rna (Ribonuclease I), Escherichia coli

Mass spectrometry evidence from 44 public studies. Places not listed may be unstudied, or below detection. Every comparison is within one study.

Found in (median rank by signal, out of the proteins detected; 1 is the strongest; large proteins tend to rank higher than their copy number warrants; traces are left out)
- cultured cells (Escherichia coli with Escherichia virus T7)	rank 1100 of 2700 (1 study)
- cultured cells (Escherichia coli with Escherichia phage hildybeyeler)	rank 1100 of 2400 (1 study)
- cultured cells	rank 1100 of 2100 (36 studies, middle half 900 to 1300)
- biofilm	rank 1700 of 2400 (1 study)

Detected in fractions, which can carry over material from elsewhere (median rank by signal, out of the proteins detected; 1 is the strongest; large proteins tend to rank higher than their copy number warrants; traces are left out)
- cultured cells, ribosomes	rank 62 of 260 (1 study)
- cultured cells, 30S ribosomal particles	rank 180 of 1000 (1 study)
- cultured cells, soluble high molecular weight fraction	rank 480 of 1800 (1 study)

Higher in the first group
- periplasmic hGH production (Hbp signal peptide) vs empty vector [Escherichia coli W3110 Δrha cells carrying a rhamnose-inducible expression vector, grown in LB]: quantified only in Hbp-hGH (n=3)
- 90 min outgrowth vs stationary phase (0 min) [Escherichia coli K-12 cells growing in LB]: 2.1x (n=2)
- early stationary phase vs exponential phase [Escherichia coli K-12 DH5α cells grown in M9LB medium]: 1.3x (n=3)

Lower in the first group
- 20S particles vs 30S particles, both in rneΔMTS strain [20S particles from sucrose gradients of Escherichia coli K-12 cells vs 30S ribosomal particles from sucrose gradients of Escherichia coli K-12 cells]: 6.3x (n=3)
- hfq deletion vs wild type [Escherichia coli K-12 MG1655 cells grown in Gutnick minimal medium and nitrogen-starved for 24 h]: 1.6x (n=3)

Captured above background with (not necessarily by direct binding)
- Resc4 pull-down vs column without bait [soluble lysate of Escherichia coli on Ni-NTA columns]: quantified only in Resc4 bait (n=2)